== Trehalase (tre-3) in Caenorhabditis elegans ==

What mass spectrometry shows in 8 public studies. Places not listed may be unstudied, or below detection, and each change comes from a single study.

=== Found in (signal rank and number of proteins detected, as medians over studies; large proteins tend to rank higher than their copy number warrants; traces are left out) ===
- young adult [no. 1800 of 5200 (2 studies, 1700 to 2000)]
- intestine [no. 1300 of 2100 (1 study)]
- whole animal [no. 3200 of 5500 (2 studies, 3100 to 3300)]
- whole organism [no. 3200 of 4900 (3 studies, 3100 to 3400)]

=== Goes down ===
- 1-day-old adult Caenorhabditis elegans sek-1 mutant worms; cisplatin (300 ug/ml, 6 h) vs untreated, in sek-1 mutants: 1.8x (n=4)

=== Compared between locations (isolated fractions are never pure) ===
- Caenorhabditis elegans; gonad vs intestine, single-worm tissue: quantified only in intestine, 1 worm (n=6)
- Caenorhabditis elegans; gonad vs intestine, tissue pooled from five worms: quantified only in intestine, 5 worms (n=4)
- Caenorhabditis elegans; gonad vs intestine: quantified only in intestine (n=3)